Rhodotorula toruloides RHTO_06703 Mitochondrial carrier protein, GTP/GDP transporter

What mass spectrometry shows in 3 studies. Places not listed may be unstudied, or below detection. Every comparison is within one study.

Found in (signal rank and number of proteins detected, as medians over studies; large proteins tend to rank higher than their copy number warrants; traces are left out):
  cultured cells	rank 190 of 2800 (3 studies, 130 to 240)

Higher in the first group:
  adapted strain with 20 mmol/L H2O2 (171 h) vs parental strain without H2O2 (168 h), both in late stationary phase — Rhodotorula toruloides cells grown on xylose in batch bioreactors — 1.9-fold (n=3)

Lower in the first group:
  xylose vs glucose as sole carbon source — Rhodotorula toruloides CBS 14 cells grown in batch bioreactor cultures under nitrogen limitation — 1.5-fold (n=3)
  120 h stationary phase vs 48 h exponential phase — Rhodotorula toruloides cells grown on xylose in batch bioreactors — 2.1-fold (n=3)
  168 h late stationary phase vs 48 h exponential phase — Rhodotorula toruloides cells grown on xylose in batch bioreactors — 2.6-fold (n=3)